# Clawed hind-limb toe tips compared with back skin in Xenopus tropicalis [1-198 of 795]

This comparison contrasts the tips of claw-bearing hind-limb toes I–III with back skin from the same adult western clawed frogs. The claws are cornified epidermal structures built from homologs of mammalian hair keratins, whose expression requires the transcription factor Hoxc13. Both tissues were extracted whole.

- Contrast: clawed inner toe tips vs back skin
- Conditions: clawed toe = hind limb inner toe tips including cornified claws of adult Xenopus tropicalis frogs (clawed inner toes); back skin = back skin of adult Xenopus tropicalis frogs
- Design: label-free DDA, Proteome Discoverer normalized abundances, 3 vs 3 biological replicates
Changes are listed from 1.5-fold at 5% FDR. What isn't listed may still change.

Of 2009 proteins compared, 395 were higher and 400 lower in “clawed toe” than in “back skin”.

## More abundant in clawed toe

| gene name | accession | description | fold change | replicates agreeing |
| --- | --- | --- | --- | --- |
| gstm1 | Q6DIR0 | glutathione transferase | 570-fold | 2/2 |
| F6Z836 | F6Z836 | Tyrosinase | 300-fold | 3/3 |
| armc6 | A0A6R4ZSM2 | Armadillo repeat containing 6 | 200-fold | 2/2 |
| krt34 | A0A6I8R4B3 | Keratin 34 | 170-fold | 3/3 |
| krt24 | A0A8J0QSF2 | keratin, type I cytoskeletal 12 | 130-fold | 3/3 |
| krt50 | A0A8J1IX61 | keratin-3, type I cytoskeletal 51 kDa | 120-fold | 3/3 |
| XENTR_v90026175mg | A0A1B8Y524 | IF rod domain-containing protein | 110-fold | 2/2 |
| mpn-prov | Q5FVY7 | Mpn-prov protein | 100-fold | 2/2 |
| dsc3 | B3DLX7 | Desmocollin 3 | 78-fold | 3/3 |
| col11a2p1 | A0A803JM73 | Collagen type XI alpha 2 pseudogene 1 | 64-fold | 3/3 |
| tprg1 | A0A803JH50 | Tumor protein p63-regulated 1 | 53-fold | 3/3 |
| krt78.6 | A0A8J0QRL2 | keratin, type II cytoskeletal I | 49-fold | 3/3 |
| krt17 | F7AZ24 | Keratin 17 | 46-fold | 3/3 |
| acsl3 | A0JPA8 | LOC100036652 protein | 46-fold | 3/3 |
| LOC100487580 | A0A803J5U5 | Ovostatin-like | 42-fold | 3/3 |
| rab27a | A0A6I8PW45 | small monomeric GTPase | 36-fold | 3/3 |
| gstp1 | Q28IG7 | Glutathione S-transferase | 35-fold | 3/3 |
| krt12.2 | A0A1B8Y9F0 | keratin, type I cytoskeletal 12 | 33-fold | 3/3 |
| st13 | Q6DIN1 | ST13, Hsp70-interacting protein | 32-fold | 3/3 |
| tpr | A0A6I8SXN0 | Nucleoprotein TPR | 31-fold | 3/3 |
| ambp | Q6P2V8 | Protein AMBP | 30-fold | 2/2 |
| tyrp1 | Q28HG0 | 5,6-dihydroxyindole-2-carboxylic acid oxidase isoform X1 | 29-fold | 3/3 |
| hdgf | Q5BL71 | Heparin binding growth factor | 29-fold | 3/3 |
| dnajc12 | A0A6I8RNZ7 | DnaJ heat shock protein family (Hsp40) member C12 | 29-fold | 3/3 |
| scel | A0A8J0T151 | sciellin isoform X6 | 27-fold | 3/3 |
| F7DGA6 | F7DGA6 | Peptidase S1 domain-containing protein | 26-fold | 3/3 |
| dsg1 | A0A6I8QQX5 | Desmoglein 1 | 23-fold | 3/3 |
| LOC108648061 | A0A8J1JXE2 | SCO-spondin | 23-fold | 3/3 |
| LOC105947975 | A0A8J1JUZ8 | inducible metalloproteinase inhibitor protein-like | 22-fold | 3/3 |
| lrrc40 | A0A6I8RB40 | Leucine-rich repeat-containing protein 40 | 22-fold | 3/3 |
| nudc | A0A803K877 | Nuclear migration protein nudC | 22-fold | 2/2 |
| asl | A9JTM9 | LOC100127798 protein | 21-fold | 2/2 |
| pah | Q4VBE2 | phenylalanine 4-monooxygenase | 21-fold | 3/3 |
| adamts17 | F7D591 | Isocitrate dehydrogenase | 20-fold | 3/3 |
| slc4a1 | A0A6I8QVY8 | Anion exchange protein | 20-fold | 3/3 |
| krt9.1 | A0A6I8RI04 | Keratin 9, gene 1 | 20-fold | 3/3 |
| pkp1 | A0A8J0SDD9 | plakophilin-1 | 18-fold | 3/3 |
| epb41l3 | A0A8J0SH13 | band 4.1-like protein 3 isoform X12 | 18-fold | 3/3 |
| thbs3 | Q5M7J5 | Thrombospondin 3 | 17-fold | 3/3 |
| LOC100486242 | A0A6I8QAH5 | Tyrosinase-like | 16-fold | 2/2 |
| ehd4 | A0A8J0Q8V4 | EH domain-containing protein 4 | 15-fold | 3/3 |
| comp | A0A6I8RXA9 | Cartilage oligomeric Matrix protein | 15-fold | 2/2 |
| atp1b1 | Q5CZK9 | Sodium/potassium-transporting ATPase subunit beta | 15-fold | 3/3 |
| wasf2 | A0A6I8PXF9 | Wiskott-Aldrich syndrome protein family member | 15-fold | 3/3 |
| A0A803JPF2 | A0A803JPF2 | Mitochondrial ribosomal protein L12 | 15-fold | 2/2 |
| aimp1 | A0A6I8R5J3 | Aminoacyl tRNA synthetase complex-interacting multifunctional protein 1 | 15-fold | 2/2 |
| prph | A0A803KKV1 | Peripherin | 15-fold | 3/3 |
| sfxn1 | A0A6I8QEV9 | Sidoreflexin | 14-fold | 3/3 |
| ftmt | F6WCC8 | Ferritin | 14-fold | 2/2 |

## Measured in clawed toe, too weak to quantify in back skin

| gene name | accession | protein | replicates detected |
| --- | --- | --- | --- |
| LOC100495333 | A0A7D9NKX9 | Serine protease 27 | 3/3 |
| LOC116412192 | A0A803J3V2 | Chymotrypsin inhibitor-like | 3/3 |
| XB990108 | A0A803J6N2 | Cystatin-like | 3/3 |
| cnot2 | A0A6I8PTA9 | CCR4-NOT transcription complex subunit 2 | 3/3 |
| LOC101732854 | A0A8J0SAE6 | phospholipase A2 inhibitor subunit gamma B-like | 3/3 |
| hsp70 | A9JTJ5 | Hsp70 protein | 3/3 |
| XB5961763 | B2RZ04 | LOC100170428 protein | 3/3 |
| perp | A0A6I8RME8 | PERP, TP53 apoptosis effector | 3/3 |
| A0A6I8QL16 | A0A6I8QL16 | Kazal-like domain-containing protein | 3/3 |
| LOC100495179 | A0A8J0T449 | Uncharacterized protein LOC100495179 isoform X1 | 3/3 |
| LOC116412189 | A0A8J1JUZ2 | zonadhesin-like | 3/3 |
| LOC779487 | Q0P4X2 | LOC779487 protein | 3/3 |
| phyhd1 | A9UMT7 | LOC100135401 protein | 3/3 |
| LOC116410826 | A0A803K0E6 | Keratin-associated protein 10-4-like | 3/3 |
| cops7b | F7ED99 | COP9 signalosome complex subunit 7b | 3/3 |
| glod5 | A0A6I8Q7S1 | Glyoxalase domain-containing protein 5 | 3/3 |
| scamp2 | Q6NVP5 | Secretory carrier-associated membrane protein | 3/3 |
| ube2v2 | A0A803J3S3 | Ubiquitin conjugating enzyme E2 V2 | 3/3 |
| XENTR_v90028713mg | A0A1B8XZN1 | Collagen alpha-3(IX) chain | 3/3 |
| adam10 | A0A6I8SIE8 | Disintegrin and metalloproteinase domain-containing protein 10 | 3/3 |
| tra2a | A0A803JZF8 | Transformer 2 alpha homolog | 3/3 |
| tnn | F6Y6E2 | Tenascin-N | 3/3 |
| itgb3 | A0A6I8QUX8 | Integrin beta | 3/3 |
| nudt2 | Q28GY0 | Bis(5'-nucleosyl)-tetraphosphatase [asymmetrical] | 3/3 |
| snrnp40 | Q5BL75 | Small nuclear ribonucleoprotein, U5 40kDa subunit | 3/3 |
| hnrnph3 | B2GUJ1 | Hnrnph3 protein | 3/3 |
| dhx9 | A0A6I8Q2R4 | RNA helicase | 3/3 |
| nfyc | Q6P4L4 | Nuclear transcription factor Y subunit gamma | 3/3 |
| krt51 | A0A803K7J7 | Keratin 51 | 3/3 |
| F7B7Z0 | F7B7Z0 | Sodium/potassium-transporting ATPase subunit alpha | 3/3 |
| supt5h | F7EGJ0 | Transcription elongation factor SPT5 | 3/3 |
| TGas053k02.1-001 | Q28FT8 | Sulfotransferase | 3/3 |
| caprin1 | A0A6I8QHF3 | Cell cycle associated protein 1 | 3/3 |
| timm13 | Q28BN8 | Mitochondrial import inner membrane translocase subunit | 3/3 |
| snx6 | F7BSL9 | Sorting nexin | 3/3 |
| ncstn | A0A6I8PML7 | Nicastrin | 3/3 |
| trap1 | A0A6I8RTC1 | TNF receptor-associated protein 1 | 3/3 |
| enah | A0A6I8PY04 | ENAH, actin regulator | 3/3 |
| LOC496939 | A0A803KKB0 | Elongation factor 1-delta | 3/3 |
| pitrm1 | A0A6I8Q3F4 | Presequence protease, mitochondrial | 3/3 |
| g3bp2 | A0A6I8S225 | G3BP stress granule assembly factor 2 | 3/3 |
| zc3h10 | F7DRS3 | Zinc finger CCCH-type-containing 10 | 3/3 |
| tppp3 | A4IIY2 | Tubulin polymerization-promoting protein family member 3 | 3/3 |
| mcm2 | A0A6I8PX94 | DNA replication licensing factor MCM2 | 3/3 |
| rbm45 | A0A8J0QLA3 | RNA-binding protein 45 isoform X2 | 3/3 |
| tmem40 | A0A6I8QP65 | Transmembrane protein 40 | 3/3 |
| l1cam | A0A6I8R1Z3 | L1 cell adhesion molecule | 3/3 |
| LOC100489901 | A0A8J1IYL1 | WAP four-disulfide core domain protein 5 | 3/3 |
| fndc1 | A0A6I8RZZ9 | Fibronectin type III domain containing 1 | 3/3 |
| XENTR_v90030841mg | A0A1B8XWD6 | EF-hand domain-containing protein | 3/3 |

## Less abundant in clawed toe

| gene or accession | accession | protein name | fold change | replicates agreeing |
| --- | --- | --- | --- | --- |
| rras | B0BMF5 | RAS related | 140-fold | 3/3 |
| dpt | A0A6I8QQM8 | Dermatopontin | 83-fold | 3/3 |
| A0A6I8T035 | A0A6I8T035 | Prostaglandin reductase 1 | 61-fold | 3/3 |
| agl | F7D922 | Glycogen debranching enzyme | 59-fold | 3/3 |
| pzp | A9UM65 | Pzp protein | 49-fold | 3/3 |
| dcn | A4IIC2 | Decorin | 44-fold | 3/3 |
| tff3.4 | A0A8J0QWZ0 | Uncharacterized protein tff3.4 | 39-fold | 3/3 |
| A0A6I8SF58 | A0A6I8SF58 | Conserved secreted protein | 38-fold | 3/3 |
| A0A6I8R649 | A0A6I8R649 | Cecropin-D | 35-fold | 3/3 |
| ctsk | Q0IIR8 | Cathepsin K | 30-fold | 2/2 |
| lgals1.2 | B2RZF4 | Galectin | 30-fold | 3/3 |
| lgals1.3 | F6XH66 | Galectin | 29-fold | 3/3 |
| anpep | A0A6I8Q201 | Aminopeptidase | 29-fold | 2/2 |
| nfix | B2GUB9 | Nuclear factor 1 | 27-fold | 2/2 |
| sod3 | F6QT27 | Superoxide dismutase | 27-fold | 3/3 |
| P84383 | P84383 | Antimicrobial peptide 3 | 26-fold | 3/3 |
| marcks | Q28ES5 | Myristoylated alanine-rich protein kinase C substrate | 26-fold | 3/3 |
| lum | Q640B1 | Lumican | 25-fold | 3/3 |
| rprd1b | A0A8J0SPT4 | regulation of nuclear pre-mRNA domain-containing protein 1B isoform X1 | 25-fold | 3/3 |
| col2a1 | A0A8J0SEY3 | collagen alpha-1(II) chain isoform X1 | 23-fold | 3/3 |
| acta2 | Q5M8T9 | Actin, alpha 2, smooth muscle, aorta | 22-fold | 3/3 |
| col6a2 | A0A803JAM8 | Collagen, type VI, alpha 2 | 22-fold | 3/3 |
| rnf112 | A0A803J9Q9 | Ring finger protein 112 | 21-fold | 3/3 |
| pcyox1 | A0A803KLA0 | Prenylcysteine oxidase 1 | 21-fold | 3/3 |
| mylk | A0A8J1IV95 | myosin light chain kinase, smooth muscle isoform X4 | 20-fold | 3/3 |
| eml2 | A0A8J1IRM5 | echinoderm microtubule-associated protein-like 1 isoform X1 | 19-fold | 3/3 |
| A0A803KGA7 | A0A803KGA7 | P-type domain-containing protein | 19-fold | 3/3 |
| LOC594893 | Q5BKE9 | LOC594893 protein | 19-fold | 2/2 |
| sec22b | F6RP23 | Vesicle-trafficking protein SEC22b | 19-fold | 2/2 |
| LOC101735205 | A0A8J1JX20 | Uncharacterized protein LOC101735205 | 19-fold | 3/3 |
| ak1 | A0A803JAG7 | Adenylate kinase isoenzyme 1 | 19-fold | 3/3 |
| col1a2 | A0JM00 | Collagen type I alpha 2 | 18-fold | 3/3 |
| LOC116406955 | A0A803J6P2 | Galectin | 17-fold | 3/3 |
| vps41 | F6QZJ8 | Mimecan | 17-fold | 3/3 |
| A0A803KCC3 | A0A803KCC3 | Pept_C1 domain-containing protein | 17-fold | 2/2 |
| prelp | A4IIL0 | Prelp protein | 16-fold | 3/3 |
| cntn1 | A0A6I8SUU9 | Contactin-1 | 16-fold | 2/2 |
| LOC100498542 | A0A803JW58 | Alpha-tectorin-like | 16-fold | 3/3 |
| col6a5 | A0A8J1JND1 | collagen alpha-6(VI) chain isoform X1 | 16-fold | 3/3 |
| hsd17b8 | Q28IT0 | Hydroxysteroid (17-beta) dehydrogenase 8 | 16-fold | 2/2 |
| LOC116406435 | A0A6I8RG48 | Aldo-keto reductase family 1 member C15-like | 16-fold | 2/2 |
| tgm3l.1 | L7N300 | Transglutaminase 3-like, gene 1 | 16-fold | 3/3 |
| mfap5 | A0A803JVZ4 | Microfibril associated protein 5 | 15-fold | 3/3 |
| postn | A0A6I8RT64 | Periostin, osteoblast specific factor | 15-fold | 3/3 |
| stat5b | A0A5G3IJA4 | Signal transducer and activator of transcription | 15-fold | 3/3 |
| olfml3 | A0A6I8R100 | Olfactomedin-like protein 3 | 15-fold | 3/3 |
| LOC101734291 | A0A8J1K1U2 | von Willebrand factor A domain-containing protein 5A-like | 15-fold | 3/3 |
| lamb1 | A0A6I8SXQ4 | Laminin subunit beta 1 | 15-fold | 3/3 |
| tktl2 | Q6P4V9 | Transketolase | 14-fold | 3/3 |
| LOC101730581 | A0A8J1JK33 | calpain-8 | 14-fold | 3/3 |

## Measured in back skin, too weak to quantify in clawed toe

| gene | accession | description | replicates detected |
| --- | --- | --- | --- |
| krt19 | Q6P7K6 | keratin 19 | 3/3 |
| LOC100497639 | A0A803JN68 | Nicotinamide N-methyltransferase | 3/3 |
| LOC100494201 | A0A1B8Y1L3 | Phospholipase A2 inhibitor subunit gamma B | 3/3 |
| smtn | A0A8J0SYE9 | smoothelin isoform X2 | 3/3 |
| plcb4 | A0A6I8RAC7 | 1-phosphatidylinositol 4,5-bisphosphate phosphodiesterase | 3/3 |
| gpd1 | Q6DFQ1 | Glycerol-3-phosphate dehydrogenase | 3/3 |
| pon2 | Q6DF09 | Paraoxonase | 3/3 |
| plxnb2 | A0A6I8S940 | Plexin B2 | 3/3 |
| LOC101733556 | A0A803JBZ6 | ADP-ribosyl cyclase/cyclic ADP-ribose hydrolase 1 | 3/3 |
| rdh16 | F7EEV7 | Retinol dehydrogenase 16 | 3/3 |
| tymp | B1H2Y9 | Thymidine phosphorylase | 3/3 |
| XENTR_v90030318mg | A0A1B8Y749 | NNMT/PNMT/TEMT family protein | 3/3 |
| LOC100492966 | A0A8J0QWG7 | A.superbus venom factor 1 | 3/3 |
| gnb3 | Q5XGD8 | Guanine nucleotide binding protein, beta 3 | 3/3 |
| ctps1 | A0A6I8T052 | CTP synthase | 3/3 |
| basp1 | Q5XGB4 | Brain abundant, membrane attached signal protein 1 | 3/3 |
| asrgl1 | A0A8J1JHM0 | Isoaspartyl peptidase/L-asparaginase | 3/3 |
| LOC100494026 | A0A803JK10 | Phospholipase A2 inhibitor and Ly6/PLAUR domain-containing protein | 3/3 |
| A0A6I8Q6M8 | A0A6I8Q6M8 | NNMT/PNMT/TEMT family protein | 3/3 |
| itga7 | A0A8J0S8G9 | integrin alpha-7 isoform X1 | 3/3 |
| cadm1 | Q6NVN2 | Endoplasmic reticulum lectin 1 | 3/3 |
| cfi | A0A6I8PWU8 | Complement factor I | 3/3 |
| man2b1 | A0A6I8QP87 | Alpha-mannosidase | 3/3 |
| col18a1 | Q6DFR4 | Col18a1-prov protein | 3/3 |
| gbp3 | A0A8J0QQM3 | guanylate-binding protein 1 | 3/3 |
| aass | Q5I0C2 | Alpha-aminoadipic semialdehyde synthase, mitochondrial | 3/3 |
| cib3 | A0A7D9NLD9 | Amine oxidase | 3/3 |
| stxbp2 | Q6DJA6 | Syntaxin binding protein 1 | 3/3 |
| txn2 | Q28F90 | Thioredoxin 2 | 3/3 |
| gfpt2 | A0A6I8PZU9 | glutamine--fructose-6-phosphate transaminase (isomerizing) | 3/3 |
| rab23 | Q4KML3 | RAB23, member RAS oncogene family | 3/3 |
| casp6 | F6R1R1 | Caspase-6 | 3/3 |
| uap1 | Q5XGE5 | UDP-N-acetylglucosamine pyrophosphorylase 1 | 3/3 |
| rcn1 | A0A803KK37 | Reticulocalbin 1 | 3/3 |
| cfh | A0A803JPN9 | Complement factor H | 3/3 |
| LOC100492000 | F6X1J1 | Fish-egg lectin-like | 3/3 |
| iqgap2 | F7AKQ1 | IQ motif-containing GTPase-activating protein 2 | 3/3 |
| arl8b | A0A6I8SH59 | ADP ribosylation factor like GTPase 8B | 3/3 |
| camk2b | A0A8J0SIZ8 | calcium/calmodulin-dependent protein kinase | 3/3 |
| rap1gds1 | A0A6I8R1L2 | RAP1, GTP-GDP dissociation stimulator 1 | 3/3 |
| lamb2 | A0A6I8R8X6 | Laminin subunit beta 2 | 3/3 |
| ogt | A0A6I8SUJ2 | UDP-N-acetylglucosamine--peptide N-acetylglucosaminyltransferase 110 kDa subunit | 3/3 |
| actl6a | A0A6I8S7U4 | Actin like 6A | 3/3 |
| gnaq | K9J7P8 | Guanine nucleotide-binding protein (G protein), q polypeptide | 3/3 |
| itpa | A0A6I8SWT3 | Inosine triphosphate pyrophosphatase | 3/3 |
| echdc2 | A0A6I8RM35 | Enoyl-CoA hydratase domain containing 2 | 3/3 |
| noxa1 | F6ZKH5 | NADPH oxidase activator 1 | 3/3 |
| rab32 | Q5M8K1 | Ras-related protein Rab | 3/3 |
| vat1l | A0JM50 | Vesicle amine transport 1-like | 3/3 |

Higher in clawed toe tips are the hair-keratin homolog keratin 34, other keratins, and desmosomal and cornified-envelope proteins (desmocollin 3, desmoglein 1, sciellin, envoplakin). The melanin enzymes tyrosinase and Tyrp1 are also higher, consistent with the dark pigmentation of the claws. Lower are dermal matrix proteins (dermatopontin, decorin, lumican), smooth-muscle proteins and skin-gland antimicrobial peptides such as cecropin-D. Much of the contrast therefore reflects different tissue composition rather than regulation within one cell type.